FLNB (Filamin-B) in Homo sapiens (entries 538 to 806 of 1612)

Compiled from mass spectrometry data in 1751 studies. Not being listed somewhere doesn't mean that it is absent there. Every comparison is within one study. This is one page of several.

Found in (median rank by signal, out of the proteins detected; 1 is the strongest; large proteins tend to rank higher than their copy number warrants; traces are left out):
- NB4 cells — rank 360 of 6000 (1 study)
- CD34+ bone marrow cells — rank 300 of 4100 (1 study)
- HMC3 cells — rank 420 of 8200 (1 study)
- KG-1a cells — rank 370 of 6000 (1 study)
- SET-2 cells — rank 370 of 5900 (1 study)
- lens — rank 150 of 980 (1 study)
- skin tumor — rank 390 of 6500 (1 study)
- THP-1 macrophages — rank 350 of 4900 (7 studies, 280 to 1300)
- THP-1 cells (Homo sapiens with Semliki Forest virus) — rank 350 of 4900 (1 study)
- C3A cells — rank 290 of 3400 (1 study)
- cardiac fibroblasts — rank 280 of 3200 (2 studies, 77 to 490)
- tear fluid and conjunctival cells — rank 170 of 1100 (1 study)
- pluripotent stem cells — rank 380 of 5600 (1 study)
- Jurkat cells — rank 380 of 5600 (19 studies, middle half 160 to 540)
- OVCAR-3 cells — rank 440 of 7300 (3 studies, 190 to 840)
- conventional CD4+ T cells — rank 280 of 3000 (1 study)
- SH-SY5Y cells — rank 430 of 7100 (16 studies, middle half 280 to 690)
- bone marrow mesenchymal progenitor cells — rank 300 of 3500 (1 study)
- neuroblastoma cells — rank 250 of 2300 (2 studies, 75 to 420)
- CHP-212 cells — rank 230 of 1900 (1 study)
- jejunal enterocytes — rank 410 of 6200 (1 study)
- cancer cell lines — rank 450 of 7300 (1 study)
- H9 embryonic stem cells — rank 360 of 4600 (1 study)
- stem cell-derived islets — rank 360 of 4700 (1 study)
- stratum corneum — rank 230 of 1800 (2 studies, 31 to 430)
- WM239A cells — rank 460 of 7200 (1 study)
- SK-MEL-2 cells — rank 500 of 8000 (1 study)
- mammary gland — rank 170 of 950 (1 study)
- pluripotent stem cell-derived neurons — rank 360 of 4100 (1 study)
- testicular peritubular cells — rank 280 of 2600 (2 studies, 130 to 440)
- T-ALL cells — rank 390 of 4800 (2 studies, 380 to 400)
- tumor-associated macrophages — rank 380 of 4700 (2 studies, 200 to 570)
- ALL-SIL cells — rank 320 of 3300 (1 study)
- epiretinal membrane — rank 190 of 1200 (1 study)
- Flp-In T-REx 293 cells — rank 520 of 8300 (1 study)
- cerebral organoids — rank 420 of 5400 (9 studies, middle half 310 to 850)
- exocrine pancreas — rank 430 of 5800 (2 studies, 370 to 500)
- UPMD2 cells — rank 320 of 3200 (1 study)
- ME-1 cells — rank 430 of 5800 (1 study)
- jaw bone — rank 78 of 190 (1 study)
- colorectal adenoma — rank 410 of 5200 (2 studies, 330 to 500)
- colon submucosa/wall — rank 320 of 3000 (1 study)
- follicular fluid — rank 180 of 980 (1 study)
- HEK293T cells — rank 400 of 4700 (48 studies, middle half 190 to 670)
- jejunal mucosa — rank 460 of 6400 (1 study)
- vagina (microbial community with Homo sapiens) — rank 130 of 520 (1 study)
- P12-ICHIKAWA cells — rank 340 of 3300 (1 study)
- A431 cells — rank 460 of 6200 (4 studies, 200 to 740)
- peripheral nerve — rank 120 of 450 (1 study)
- adipose-derived stem cells — rank 330 of 3100 (1 study)
- CHLA-266 cells — rank 310 of 2700 (1 study)
- Ishikawa cells — rank 430 of 5400 (2 studies, 270 to 600)
- articular chondrocytes — rank 510 of 7200 (1 study)
- muscle-tendon tissue — rank 330 of 3000 (1 study)
- KG-1 cells — rank 460 of 6000 (1 study)
- melanoma — rank 520 of 7300 (3 studies, 130 to 820)
- aortic smooth muscle cells — rank 440 of 5300 (1 study)
- tonsil — rank 360 of 3600 (2 studies)
- monocytes (Homo sapiens with Zika virus) — rank 320 of 2800 (1 study)
- neural stem cells — rank 560 of 8400 (2 studies, 350 to 770)
- T2 cells — rank 420 of 4700 (1 study)
- peripheral blood AML blasts — rank 460 of 5500 (1 study)
- regulatory T cells — rank 340 of 3100 (1 study)
- SCC-25 cells — rank 350 of 3300 (1 study)
- skin mast cells — rank 330 of 2900 (1 study)
- ovary — rank 370 of 3600 (2 studies, 290 to 460)
- blood neutrophils — rank 400 of 4100 (7 studies, 200 to 2500)
- umbilical cord blood — rank 290 of 2200 (1 study)
- NIH:OVCAR-3 cells — rank 440 of 4900 (1 study)
- A375R cells — rank 470 of 5600 (1 study)
- CD4+CCR6+ T cells — rank 450 of 5000 (1 study)
- peripheral blood leukemia cells — rank 480 of 5600 (3 studies, 400 to 910)
- CD3+ T cells — rank 360 of 3100 (1 study)
- HD-MB03 cells — rank 430 of 4300 (2 studies, 370 to 490)
- SNU-475 cells — rank 210 of 1000 (1 study)
- OCI-AML5 cells — rank 500 of 5900 (1 study)
- tumor interstitial fluid — rank 240 of 1400 (2 studies, 180 to 300)
- MOLM-13 cells — rank 460 of 4800 (4 studies, 180 to 1400)
- KARPAS-45 cells — rank 390 of 3400 (1 study)
- HFF-1 cells — rank 460 of 4700 (4 studies, 80 to 1300)
- subcutaneous adipose tissue — rank 370 of 3100 (4 studies, 180 to 870)
- right atrium — rank 490 of 5200 (2 studies, 250 to 740)
- PLB-985 cells — rank 520 of 5900 (1 study)
- interventricular septum — rank 500 of 5400 (1 study)
- olfactory mucosa — rank 390 of 3300 (1 study)
- chorionic villi — rank 190 of 770 (1 study)
- AML blasts — rank 530 of 5800 (2 studies, 340 to 730)
- medulloblastoma — rank 620 of 7700 (2 studies, 210 to 1000)
- HEK293T cells (Homo sapiens with Severe acute respiratory syndrome coronavirus 2) — rank 520 of 5200 (1 study)
- kidney — rank 370 of 2700 (8 studies, middle half 78 to 620)
- skull bone marrow — rank 470 of 4300 (1 study)
- lymph — rank 120 of 250 (1 study)
- HEK293T cells (Homo sapiens with Human immunodeficiency virus 1) — rank 210 of 800 (1 study)
- HEK293 cells — rank 540 of 5200 (53 studies, middle half 320 to 870)
- NLF cells — rank 460 of 3600 (1 study)
- blastocyst — rank 580 of 5800 (1 study)
- mobilized peripheral blood CD34+ cells — rank 700 of 8300 (1 study)
- IMR-90 cells — rank 660 of 7500 (1 study)
- intestine — rank 370 of 2400 (2 studies, 200 to 540)
- glomeruli — rank 310 of 1600 (3 studies, 25 to 480)
- paraganglioma — rank 450 of 3500 (1 study)
- OVSAHO cells — rank 540 of 5000 (1 study)
- LOUCY cells — rank 470 of 3600 (1 study)
- chronic lymphocytic leukemia cells — rank 480 of 3800 (3 studies, 410 to 1600)
- CD4+ T cells — rank 560 of 5200 (4 studies, 350 to 2700)
- breast lobules — rank 230 of 900 (1 study)
- lung adenocarcinoma cells — rank 590 of 5600 (3 studies, 390 to 2000)
- neural progenitor cells — rank 490 of 4000 (6 studies, 110 to 1900)
- thyroid gland — rank 500 of 4000 (3 studies, 110 to 740)
- memory T cells — rank 590 of 5500 (1 study)
- infrarenal aorta — rank 380 of 2300 (1 study)
- HPB-ALL cells — rank 460 of 3200 (1 study)
- Huh7 xenograft tumor (Homo sapiens with Mus musculus) — rank 530 of 4400 (1 study)
- carotid atherosclerotic plaque — rank 440 of 3000 (2 studies, 170 to 720)
- 92-1 cells — rank 450 of 2900 (1 study)
- prostate cancer organoids — rank 690 of 7100 (1 study)
- skin dermal-epidermal junction — rank 250 of 920 (1 study)
- glioma stem cells — rank 700 of 7000 (3 studies, 380 to 4700)
- adipocytes — rank 510 of 3700 (2 studies, 28 to 990)
- bone marrow plasma cells — rank 550 of 4400 (2 studies, 540 to 560)
- cortical organoids — rank 530 of 4100 (4 studies, 61 to 900)
- HAP1 cells — rank 700 of 7000 (12 studies, middle half 120 to 1000)
- glioblastoma stem cells — rank 450 of 2900 (2 studies, 140 to 770)
- iPSC-derived cardiomyocyte differentiation culture — rank 560 of 4400 (1 study)
- placenta — rank 340 of 1600 (3 studies, 22 to 520)
- Huh-7 Lunet cells — rank 440 of 2700 (1 study)
- nasal secretions — rank 320 of 1400 (1 study)
- MNT-1 cells — rank 650 of 5800 (2 studies, 470 to 830)
- esophageal epithelium — rank 430 of 2500 (1 study)
- bone marrow — rank 540 of 3800 (2 studies, 270 to 800)
- differentiated SH-SY5Y cells — rank 320 of 1300 (1 study)
- urine — rank 310 of 1300 (10 studies, middle half 280 to 420)
- HepaRG cells — rank 420 of 2200 (3 studies, 59 to 580)
- MDA-MB-436 cells — rank 360 of 1600 (1 study)
- JeKo-1 cells — rank 660 of 5500 (1 study)
- gingiva — rank 340 of 1400 (1 study)
- T-REx-293 cells — rank 760 of 7100 (2 studies, 280 to 1200)
- neural stem cell spheroids — rank 460 of 2600 (1 study)
- differentiated neural progenitor cells — rank 700 of 5900 (1 study)
- UT-7 cells — rank 700 of 5900 (1 study)
- skull — rank 590 of 4200 (2 studies, 450 to 730)
- esophagus — rank 480 of 2800 (6 studies, 29 to 690)
- vestibular schwannoma — rank 210 of 530 (1 study)
- ES-2 cells — rank 640 of 4800 (1 study)
- K562 cells — rank 710 of 5900 (23 studies, middle half 480 to 1000)
- iPSC-derived skeletal muscle cells — rank 320 of 1200 (1 study)
- heart left ventricle — rank 590 of 4000 (4 studies, 310 to 650)
- KURAMOCHI cells — rank 660 of 5100 (1 study)
- sonicate fluid — rank 400 of 1900 (2 studies, 180 to 620)
- HEL92.1.7 cells — rank 720 of 5800 (1 study)
- NBL-S cells — rank 590 of 3900 (1 study)
- iPSC-derived neurons — rank 770 of 6800 (6 studies, 460 to 3300)
- primary hepatocytes — rank 660 of 4900 (3 studies, 550 to 730)
- AMO-1 cells — rank 590 of 3900 (2 studies, 90 to 1100)
- differentiated neurons — rank 540 of 3200 (1 study)
- Huh7 cells (Homo sapiens with Zika virus) — rank 410 of 1800 (1 study)
- SK-MEL-239 cells — rank 660 of 4700 (1 study)
- colon cancer cells — rank 760 of 6100 (1 study)
- pheochromocytoma cells — rank 590 of 3600 (1 study)
- uterosacral ligament — rank 290 of 870 (1 study)
- THP-1 cells — rank 660 of 4400 (20 studies, middle half 270 to 1100)
- temporal artery — rank 640 of 4200 (1 study)
- HFF-1 cells (Homo sapiens with Monkeypox virus) — rank 540 of 3000 (1 study)
- lymphoblastoid cells — rank 600 of 3600 (2 studies, 460 to 730)
- prefrontal cortex — rank 710 of 5100 (2 studies, 490 to 930)
- left atrium — rank 730 of 5300 (1 study)
- iPSC-derived cardiomyocytes — rank 680 of 4600 (8 studies, middle half 340 to 930)
- fibroblastic foci — rank 450 of 2000 (2 studies, 180 to 720)
- MD55A3 cells — rank 880 of 7700 (1 study)
- teratoma — rank 590 of 3400 (1 study)
- CCRF-CEM cells — rank 610 of 3600 (1 study)
- PEO1 cells — rank 810 of 6300 (1 study)
- gingival fibroblasts (Homo sapiens with Human alphaherpesvirus 1) — rank 740 of 5200 (1 study)
- monocytes — rank 550 of 2900 (4 studies, 150 to 900)
- leukemic stem/progenitor cells — rank 910 of 7800 (1 study)
- MV4-11 cells — rank 840 of 6700 (5 studies, 210 to 2400)
- gingival crevicular fluid (Homo sapiens with microbial community) — rank 520 of 2500 (1 study)
- HCT-15 cells — rank 810 of 5900 (2 studies, 140 to 1500)
- ocular surface — rank 420 of 1600 (1 study)
- left ventricle — rank 750 of 5000 (3 studies, 88 to 820)
- cardiac microtissue — rank 610 of 3300 (1 study)
- H1944 cells — rank 550 of 2700 (1 study)
- feces — rank 260 of 610 (1 study)
- bronchoalveolar lavage fluid — rank 470 of 1800 (5 studies, 380 to 1300)
- peripheral blood mononuclear cells — rank 840 of 5900 (5 studies, 74 to 1600)
- foreskin fibroblasts — rank 600 of 3000 (3 studies, 34 to 710)
- melanoma tumor — rank 580 of 2700 (1 study)
- inner limiting membrane — rank 290 of 670 (1 study)
- HEL cells — rank 840 of 5500 (1 study)
- MOLT-16 cells — rank 660 of 3400 (1 study)
- sperm — rank 720 of 4000 (7 studies, 20 to 1400)
- Merkel cell carcinoma xenograft tumor (Homo sapiens with Mus musculus) — rank 1200 of 11000 (1 study)
- monocyte-derived dendritic cells — rank 530 of 2100 (1 study)
- carotid artery — rank 530 of 2200 (1 study)
- induced neurons — rank 890 of 5900 (5 studies, 240 to 2000)
- H460 cells — rank 800 of 4800 (2 studies, 140 to 1500)
- kidney organoids — rank 730 of 3800 (2 studies, 510 to 940)
- LUHMES cells — rank 800 of 4700 (2 studies, 420 to 1200)
- SK-N-BE(2) cells (Homo sapiens with Human alphaherpesvirus 3) — rank 880 of 5600 (1 study)
- monocyte-derived macrophages — rank 730 of 3900 (10 studies, middle half 420 to 1300)
- NCI-H660 cells — rank 1100 of 9500 (1 study)
- entorhinal cortex — rank 820 of 4800 (1 study)
- medulloblastoma tumor — rank 1100 of 8300 (1 study)
- germinal vesicle oocytes — rank 930 of 6000 (1 study)
- neuroepithelial stem cells — rank 690 of 3200 (1 study)
- PEER cells — rank 710 of 3400 (1 study)
- Flp-In 293 cells — rank 1100 of 7700 (1 study)
- hippocampus — rank 790 of 4200 (3 studies, 760 to 1100)
- upper respiratory tract swabs (Homo sapiens with Severe acute respiratory syndrome coronavirus 2) — rank 420 of 1200 (1 study)
- arterial media — rank 320 of 670 (1 study)
- pelvis bone marrow — rank 910 of 5500 (1 study)
- bone marrow-derived mesenchymal stromal cells — rank 320 of 650 (1 study)
- brain organoids (Homo sapiens with Oropouche virus) — rank 910 of 5200 (1 study)
- vertebra — rank 950 of 5700 (1 study)
- amniotic fluid cells — rank 530 of 1800 (3 studies, 380 to 580)
- bile — rank 570 of 2000 (2 studies, 530 to 610)
- Huh7 cells (Homo sapiens with Poliovirus) — rank 540 of 1800 (1 study)
- retina — rank 820 of 4100 (2 studies, 680 to 960)
- coronary artery — rank 380 of 880 (1 study)
- 2-cell embryo — rank 1000 of 6100 (1 study)
- CD8+ T cells — rank 600 of 2100 (3 studies, 260 to 900)
- MUTZ-3 cells — rank 840 of 4200 (1 study)
- HSB-2 cells — rank 750 of 3300 (1 study)
- peripheral blood leukocytes — rank 830 of 4100 (1 study)
- HK-2 cells — rank 890 of 4600 (2 studies, 740 to 1000)
- BE(2)-C cells — rank 980 of 5400 (2 studies, 260 to 1700)
- motor cortex — rank 740 of 3000 (1 study)
- naive B cells — rank 770 of 3300 (2 studies, 730 to 810)
- QBI-293 cells — rank 1100 of 7000 (1 study)
- HEK293 Flp-In cells — rank 1200 of 8400 (1 study)
- AML cells — rank 1000 of 5800 (4 studies, 28 to 2100)
- gastric tumor tissue — rank 530 of 1500 (1 study)
- LGG275 astrocytoma cells — rank 1000 of 5300 (1 study)
- pelvis — rank 1000 of 5400 (1 study)
- mural thrombus — rank 580 of 1700 (1 study)
- NCI-H23 cells — rank 1000 of 5400 (2 studies, 830 to 1200)
- soleus muscle — rank 960 of 4700 (2 studies, 380 to 1500)
- skeletal muscle fibers — rank 650 of 2200 (7 studies, 400 to 1600)
- mature monocyte-derived dendritic cells (Homo sapiens with human herpesvirus 1) — rank 870 of 3800 (1 study)
- heart — rank 830 of 3500 (4 studies, 190 to 1800)
- nucleus pulposus — rank 410 of 830 (1 study)
- Ewing sarcoma cells — rank 1200 of 7300 (1 study)
- tear fluid — rank 750 of 2700 (6 studies, 180 to 1100)
- rectal cancer — rank 920 of 4000 (1 study)
- lens capsule — rank 380 of 680 (2 studies, 290 to 460)
- kidney cortex — rank 1000 of 4600 (2 studies, 32 to 2000)
- aortic valve — rank 910 of 3800 (1 study)
- OE19 cells — rank 840 of 3200 (1 study)
- blood — rank 460 of 950 (1 study)
- myocardium — rank 790 of 2800 (1 study)
- hTERT-BJ-5ta fibroblasts — rank 720 of 2300 (1 study)
- duodenum — rank 560 of 1300 (2 studies, 470 to 640)
- lung alveoli — rank 630 of 1700 (1 study)
- T cells — rank 930 of 3700 (7 studies, 240 to 2100)
- monocyte-derived mature dendritic cells (Homo sapiens with Human alphaherpesvirus 1) — rank 950 of 3900 (1 study)
- iPSC-derived midbrain dopaminergic neurons — rank 1300 of 6800 (2 studies, 640 to 1900)
- olfactory neuroepithelial cells — rank 840 of 2900 (1 study)
- NUGC-4 cells — rank 750 of 2300 (1 study)
- SK-N-BE(2) cells — rank 1300 of 6600 (2 studies, 760 to 1800)
- SUP-T1 cells — rank 820 of 2700 (2 studies, 690 to 940)
- blood platelets — rank 690 of 1900 (2 studies, 76 to 1300)
- gingival crevicular fluid — rank 470 of 880 (1 study)
- Huh7 cells (Homo sapiens with Dengue virus) — rank 680 of 1800 (1 study)
- gastric tumor tissue immune cells — rank 640 of 1600 (1 study)
- thrombus — rank 770 of 2300 (1 study)
- HL-60 cells — rank 1100 of 4800 (4 studies, 230 to 1600)
- white matter — rank 970 of 3600 (3 studies, 500 to 1600)
- iPSC-derived midbrain progenitor cells — rank 1300 of 6700 (1 study)
- OCI cells — rank 880 of 2900 (1 study)